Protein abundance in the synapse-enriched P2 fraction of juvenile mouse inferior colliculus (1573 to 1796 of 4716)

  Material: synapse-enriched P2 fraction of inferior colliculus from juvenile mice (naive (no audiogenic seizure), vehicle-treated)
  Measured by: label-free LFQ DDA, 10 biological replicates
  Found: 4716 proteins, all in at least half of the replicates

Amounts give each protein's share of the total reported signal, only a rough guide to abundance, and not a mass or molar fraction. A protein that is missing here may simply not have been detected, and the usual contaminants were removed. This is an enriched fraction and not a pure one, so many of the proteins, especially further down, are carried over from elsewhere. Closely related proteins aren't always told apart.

Camsap3 [Q80VC9]: 80 ppm, usual location: cytoplasm and cytoskeleton; Dnajc11 [Q5U458]: 80 ppm, usual location: mitochondrion; Synrg [Q5SV85]: 80 ppm, usual location: cytoplasm and cytosol; Fermt2 [Q8CIB5]: 79 ppm, usual location: cytoplasm and cell cortex; Emd [O08579]: 79 ppm, usual location: nucleus; Metap2 [O08663]: 79 ppm, usual location: cytoplasm; Macrod1 [Q922B1]: 79 ppm, usual location: nucleus; Sec23a [Q01405]: 79 ppm, usual location: cytoplasmic vesicle and copii-coated vesicle membrane; Psmd13 [Q9WVJ2]: 79 ppm; Usp15 [Q8R5H1]: 79 ppm, usual location: cytoplasm and nucleus; Lnpk [Q7TQ95]: 79 ppm, usual location: endoplasmic reticulum; Pmch [P56942]: 79 ppm, usual location: secreted; Rap1gap [A2ALS5]: 79 ppm, usual location: Golgi; Hsd17b11 [Q9EQ06]: 79 ppm, usual location: endoplasmic reticulum and lipid droplet; Gltp [Q9JL62]: 79 ppm, usual location: cytoplasm; Slc39a10 [Q6P5F6]: 79 ppm, usual location: cell membrane and apical cell membrane; Clpx [Q9JHS4]: 78 ppm, usual location: mitochondrion; Ykt6 [Q9CQW1]: 78 ppm, usual location: cytoplasm and cytosol; Arrb1 [Q8BWG8]: 78 ppm, usual location: cytoplasm and nucleus; Numbl [O08919]: 78 ppm, usual location: cytoplasm; Mrps5 [Q99N87]: 78 ppm, usual location: mitochondrion.
Mcf2l [Q64096]: 78 ppm, usual location: cytoplasm and cell membrane; Ddah2 [Q99LD8]: 78 ppm, usual location: cytoplasm and mitochondrion; G3bp1 [P97855]: 78 ppm, usual location: cytoplasm and cytosol; Arhgap5 [P97393]: 78 ppm, usual location: cytoplasm and cell membrane; Ddx5 [Q61656]: 78 ppm, usual location: nucleus and nucleolus; Psma3 [O70435]: 78 ppm, usual location: cytoplasm and nucleus; Ist1 [Q9CX00]: 78 ppm, usual location: cytoplasmic vesicle and cytoplasm; Snx19 [Q6P4T1]: 78 ppm, usual location: early endosome membrane and cytoplasmic vesicle membrane; Vps11 [Q91W86]: 78 ppm, usual location: late endosome membrane and lysosome; Abhd6 [Q8R2Y0]: 78 ppm, usual location: late endosome membrane and lysosome; Ccz1 [Q8C1Y8]: 77 ppm, usual location: lysosome; Clptm1 [Q8VBZ3]: 77 ppm, usual location: membrane; Slc25a19 [Q9DAM5]: 77 ppm, usual location: mitochondrion; Hsdl2 [Q2TPA8]: 77 ppm, usual location: peroxisome and mitochondrion; Chl1 [P70232]: 77 ppm, usual location: cell membrane and secreted; Cd38 [P56528]: 77 ppm, usual location: membrane; Dpm1 [O70152]: 77 ppm, usual location: endoplasmic reticulum; Bpnt1 [Q9Z0S1]: 77 ppm; Lamp2 [P17047]: 77 ppm, usual location: lysosome and endosome membrane; Cap2 [Q9CYT6]: 77 ppm, usual location: cell membrane; Rgs6 [Q9Z2H2]: 77 ppm, usual location: cytoplasm and cytosol.
Sub1 [P11031]: 77 ppm, usual location: nucleus; Elmo1 [Q8BPU7]: 77 ppm, usual location: cytoplasm and cell membrane; Cdc42ep4 [Q9JM96]: 77 ppm, usual location: endomembrane system and cytoplasm; Chchd4 [Q8VEA4]: 77 ppm, usual location: mitochondrion; Cenpf [E9Q3P4]: 77 ppm; Tmem256 [Q5F285]: 77 ppm, usual location: membrane; Slc25a27 [Q9D6D0]: 77 ppm, usual location: mitochondrion and cell projection; Map2k4 [P47809]: 77 ppm, usual location: cytoplasm and nucleus; Dpp3 [Q99KK7]: 77 ppm, usual location: cytoplasm and cytosol; Ube3a [O08759]: 76 ppm, usual location: cytoplasm and nucleus; Ehhadh [Q9DBM2]: 76 ppm, usual location: peroxisome; Pam [P97467]: 76 ppm, usual location: cytoplasmic vesicle and secretory vesicle membrane; Pdcd6 [P12815]: 76 ppm, usual location: endoplasmic reticulum and cytoplasmic vesicle; Snx12 [O70493]: 76 ppm, usual location: membrane; Gfra1 [P97785]: 76 ppm, usual location: cell membrane and Golgi; Nucb1 [Q02819]: 76 ppm, usual location: Golgi and cytoplasm; Ppp1r9b [Q6R891]: 76 ppm, usual location: cytoplasm and cytoskeleton; Tfg [Q9Z1A1]: 76 ppm; Pde1a [Q61481]: 76 ppm, usual location: cell projection and cilium; Atat1 [Q8K341]: 76 ppm, usual location: cytoplasm and membrane; Pdcd5 [P56812]: 76 ppm.
Aldh7a1 [Q9DBF1]: 76 ppm, usual location: cytoplasm and cytosol; Atad3a [Q925I1]: 76 ppm, usual location: mitochondrion; Scamp5 [Q9JKD3]: 76 ppm, usual location: cell membrane and Golgi; Pacs2 [Q3V3Q7]: 76 ppm, usual location: endoplasmic reticulum and mitochondrion; Hars1 [Q61035]: 76 ppm, usual location: cytoplasm; Grhpr [Q91Z53]: 76 ppm; Ssr1 [Q9CY50]: 76 ppm, usual location: endoplasmic reticulum; Cul5 [Q9D5V5]: 76 ppm, usual location: nucleus; Cyp2d22 [Q9JKY7]: 76 ppm; Stoml2 [Q99JB2]: 75 ppm, usual location: cell membrane and mitochondrion; Ptbp1 [P17225]: 75 ppm, usual location: nucleus; Mtarc2 [Q922Q1]: 75 ppm, usual location: mitochondrion and peroxisome; Kiaa0513 [Q8R0A7]: 75 ppm; Fam177a1 [Q8BR63]: 75 ppm; Agfg1 [Q8K2K6]: 75 ppm, usual location: nucleus and cytoplasmic vesicle; Adgrl3 [Q80TS3]: 75 ppm, usual location: cell membrane and postsynaptic cell membrane; Aldh9a1 [Q9JLJ2]: 74 ppm, usual location: cytoplasm and cytosol; Phpt1 [Q9DAK9]: 74 ppm, usual location: cytoplasm; Jakmip1 [Q8BVL9]: 74 ppm, usual location: cytoplasm and cytoskeleton; Jup [Q02257]: 74 ppm, usual location: cell junction and adherens junction; Tbc1d24 [Q3UUG6]: 74 ppm, usual location: cell membrane and cytoplasm.
Ppp5c [Q60676]: 74 ppm, usual location: nucleus and cytoplasm; Slc39a12 [Q5FWH7]: 74 ppm, usual location: membrane; Ppp2r5d [Q7TNL5]: 74 ppm; Dnajc16 [Q80TN4]: 74 ppm, usual location: endoplasmic reticulum; Anxa3 [O35639]: 74 ppm; Tma7 [Q8K003]: 74 ppm; Rab4b [Q91ZR1]: 73 ppm, usual location: cell membrane and early endosome membrane; Usp9x [P70398]: 73 ppm, usual location: cytoplasm and cytosol; Clpp [O88696]: 73 ppm, usual location: mitochondrion; Srm [Q64674]: 73 ppm; Rogdi [Q3TDK6]: 73 ppm, usual location: nucleus and presynapse; Grin1 [P35438]: 73 ppm, usual location: cell membrane and postsynaptic cell membrane; Tjp1 [P39447]: 73 ppm, usual location: cell membrane and cell junction; Cntn2 [Q61330]: 73 ppm, usual location: cell membrane; Zwint [Q9CQU5]: 73 ppm, usual location: nucleus and chromosome; Lgi3 [Q8K406]: 73 ppm, usual location: secreted and cytoplasmic vesicle; Cd99l2 [Q8BIF0]: 73 ppm, usual location: cell membrane and cell junction; Pi4k2a [Q2TBE6]: 73 ppm, usual location: Golgi and membrane raft; Nrxn3 [Q6P9K9]: 73 ppm, usual location: presynaptic cell membrane; Adgrg1 [Q8K209]: 73 ppm, usual location: cell membrane and secreted; Sec62 [Q8BU14]: 73 ppm, usual location: endoplasmic reticulum.
Rock2 [P70336]: 73 ppm, usual location: cytoplasm and cell membrane; Csnk1a1 [Q8BK63]: 73 ppm, usual location: cytoplasm and cytoskeleton; Iqsec2 [Q5DU25]: 73 ppm, usual location: cytoplasm; Idi1 [P58044]: 73 ppm, usual location: peroxisome; Arhgef7 [Q9ES28]: 72 ppm, usual location: cell junction and focal adhesion; Me1 [P06801]: 72 ppm, usual location: cytoplasm; Hnrnpab [Q99020]: 72 ppm, usual location: nucleus and cytoplasm; Ngef [Q8CHT1]: 72 ppm, usual location: cytoplasm and membrane; G6pdx [Q00612]: 72 ppm, usual location: cytoplasm and cytosol; Cryz [P47199]: 72 ppm, usual location: cytoplasm; Rasal1 [Q9Z268]: 72 ppm; Ythdf1 [P59326]: 72 ppm, usual location: cytoplasm and p-body; Fam120c [Q8C3F2]: 72 ppm; Cbarp [Q66L44]: 72 ppm, usual location: cytoplasmic vesicle and secretory vesicle; Mobp [Q9D2P8]: 72 ppm, usual location: cytoplasm and perinuclear region; Arhgap44 [Q5SSM3]: 72 ppm, usual location: cell projection and dendritic spine; Csde1 [Q91W50]: 72 ppm, usual location: cytoplasm and stress granule; Nectin1 [Q9JKF6]: 72 ppm, usual location: cell membrane and cell junction; Chmp6 [P0C0A3]: 72 ppm, usual location: endomembrane system and endosome membrane; Pde2a [Q922S4]: 72 ppm, usual location: cytoplasm and mitochondrion; Mipep [A6H611]: 72 ppm, usual location: mitochondrion.
Coro2b [Q8BH44]: 72 ppm, usual location: cytoplasm and cytoskeleton; Src [P05480]: 72 ppm, usual location: cell membrane and mitochondrion; Them6 [Q80ZW2]: 72 ppm, usual location: secreted; Scg3 [P47867]: 72 ppm, usual location: cytoplasmic vesicle and secretory vesicle; Mbnl1 [Q9JKP5]: 71 ppm, usual location: nucleus and cytoplasm; Ppme1 [Q8BVQ5]: 71 ppm; Emc3 [Q99KI3]: 71 ppm, usual location: endoplasmic reticulum; Tpd52 [Q62393]: 71 ppm; Txndc5 [Q91W90]: 71 ppm, usual location: endoplasmic reticulum; Vta1 [Q9CR26]: 71 ppm, usual location: cytoplasm and endosome membrane; Arf6 [P62331]: 71 ppm, usual location: cytoplasm and cytosol; Them4 [Q3UUI3]: 71 ppm, usual location: cell membrane and cell projection; Ppp1r2 [Q9DCL8]: 71 ppm; Qars1 [Q8BML9]: 71 ppm, usual location: cytoplasm and cytosol; Cacna2d3 [Q9Z1L5]: 71 ppm, usual location: membrane; Slc9a7 [Q8BLV3]: 71 ppm, usual location: Golgi and recycling endosome membrane; Psmb5 [O55234]: 71 ppm, usual location: cytoplasm and nucleus; Stx16 [Q8BVI5]: 71 ppm, usual location: Golgi; Ttc7b [E9Q6P5]: 70 ppm, usual location: cytoplasm and cytosol; Ahnak [E9Q616]: 70 ppm; Spr [Q64105]: 70 ppm, usual location: cytoplasm.
Pdk3 [Q922H2]: 70 ppm, usual location: mitochondrion; Slc27a1 [Q60714]: 70 ppm, usual location: cell membrane and mitochondrion; Aco1 [P28271]: 70 ppm, usual location: cytoplasm and cytosol; Tmem65 [Q4VAE3]: 70 ppm, usual location: cell membrane and mitochondrion; Ncln [Q8VCM8]: 70 ppm, usual location: endoplasmic reticulum; Adissp [Q9D1K7]: 70 ppm, usual location: secreted; Lgmn [O89017]: 70 ppm, usual location: lysosome; Slc6a5 [Q761V0]: 70 ppm, usual location: cell membrane; Pls3 [Q99K51]: 70 ppm, usual location: cytoplasm; Hycc2 [Q8C729]: 70 ppm, usual location: cytoplasm and cytosol; Slc30a9 [Q5IRJ6]: 70 ppm, usual location: mitochondrion and nucleus; Ddb1 [Q3U1J4]: 70 ppm, usual location: cytoplasm and nucleus; Tbcb [Q9D1E6]: 69 ppm, usual location: cytoplasm and cytoskeleton; Ubfd1 [Q78JW9]: 69 ppm; Bcap29 [Q61334]: 69 ppm, usual location: endoplasmic reticulum; Fdps [Q920E5]: 69 ppm, usual location: cytoplasm; Aimp2 [Q8R010]: 69 ppm, usual location: cytoplasm and cytosol; Ptprn [Q60673]: 69 ppm, usual location: membrane and cytoplasmic vesicle; Slc25a20 [Q9Z2Z6]: 69 ppm, usual location: mitochondrion; Timm8a1 [Q9WVA2]: 69 ppm, usual location: mitochondrion; Scfd2 [Q8BTY8]: 69 ppm.
Srpk2 [O54781]: 69 ppm, usual location: cytoplasm and nucleus; Btf3 [Q64152]: 69 ppm, usual location: cytoplasm and nucleus; Slc25a51 [Q5HZI9]: 69 ppm, usual location: mitochondrion; Capn2 [O08529]: 69 ppm, usual location: cytoplasm and cell membrane; Ube2o [Q6ZPJ3]: 69 ppm, usual location: cytoplasm and nucleus; Igf2r [Q07113]: 69 ppm, usual location: Golgi and endosome membrane; Dctn4 [Q8CBY8]: 69 ppm, usual location: cytoplasm and cytoskeleton; Hspb1 [P14602]: 69 ppm, usual location: cytoplasm and nucleus; Plxna4 [Q80UG2]: 69 ppm, usual location: cell membrane; Agpat4 [Q8K4X7]: 69 ppm, usual location: endoplasmic reticulum; Tsc2 [Q61037]: 69 ppm, usual location: lysosome and cytoplasm; Prune1 [Q8BIW1]: 68 ppm, usual location: cytoplasm and nucleus; Ralb [Q9JIW9]: 68 ppm, usual location: cell membrane and midbody; Vcl [Q64727]: 68 ppm, usual location: cell membrane and cell junction; Pmpca [Q9DC61]: 68 ppm, usual location: mitochondrion; Stim1 [P70302]: 68 ppm, usual location: cell membrane and endoplasmic reticulum; Eif3h [Q91WK2]: 68 ppm, usual location: cytoplasm; Dhodh [O35435]: 68 ppm, usual location: mitochondrion; Gstk1 [Q9DCM2]: 68 ppm, usual location: mitochondrion; Ddx21 [Q9JIK5]: 68 ppm, usual location: nucleus and nucleolus; Pdcd10 [Q8VE70]: 68 ppm, usual location: cytoplasm and Golgi.
Nit2 [Q9JHW2]: 68 ppm, usual location: cytoplasm; Alad [P10518]: 68 ppm, usual location: cytoplasm and cytosol; Gprc5b [Q923Z0]: 67 ppm, usual location: cell membrane and cytoplasmic vesicle membrane; Nptx1 [Q62443]: 67 ppm, usual location: secreted and cytoplasmic vesicle; Chmp5 [Q9D7S9]: 67 ppm, usual location: cytoplasm and cytosol; RtcA [Q9D7H3]: 67 ppm, usual location: nucleus and nucleoplasm; Rasgrp2 [Q9QUG9]: 67 ppm, usual location: cytoplasm and cytosol; Denr [Q9CQJ6]: 67 ppm, usual location: cytoplasm; Atp9a [O70228]: 67 ppm, usual location: early endosome membrane and recycling endosome membrane; Khsrp [Q3U0V1]: 67 ppm, usual location: nucleus and cytoplasm; Serpinh1 [P19324]: 67 ppm, usual location: endoplasmic reticulum; Srprb [P47758]: 67 ppm, usual location: endoplasmic reticulum; Pnpo [Q91XF0]: 67 ppm; Acyp1 [P56376]: 67 ppm; Acad8 [Q9D7B6]: 67 ppm, usual location: mitochondrion; Dhrs4 [Q99LB2]: 67 ppm, usual location: peroxisome; Clasp1 [Q80TV8]: 67 ppm, usual location: cytoplasm and cytoskeleton; Anxa7 [Q07076]: 67 ppm; Cops5 [O35864]: 67 ppm, usual location: cytoplasm and cytosol; Sorl1 [O88307]: 67 ppm, usual location: Golgi and endosome membrane; Polr2m [A0A3B2WBC6]: 67 ppm.
Copg2 [Q9QXK3]: 67 ppm, usual location: cytoplasm and cytosol; Pde1b [Q01065]: 67 ppm, usual location: cytoplasm and cytosol; Rftn2 [Q8CHX7]: 67 ppm, usual location: cell membrane; Map1s [Q8C052]: 67 ppm, usual location: nucleus and cytoplasm; Dhrs7 [Q9CXR1]: 66 ppm, usual location: endoplasmic reticulum; Ptpra [P18052]: 66 ppm, usual location: cell membrane and cell junction; Paics [Q9DCL9]: 66 ppm; Vti1a [O89116]: 66 ppm, usual location: Golgi; Stx6 [Q9JKK1]: 66 ppm, usual location: Golgi and recycling endosome membrane; Clstn1 [Q9EPL2]: 66 ppm, usual location: postsynaptic cell membrane and endoplasmic reticulum; Gcdh [Q60759]: 66 ppm, usual location: mitochondrion; Rabep1 [O35551]: 66 ppm, usual location: cytoplasm and early endosome; Dpy30 [Q99LT0]: 66 ppm, usual location: nucleus and Golgi; Slc4a8 [Q8JZR6]: 66 ppm, usual location: cell membrane and apical cell membrane.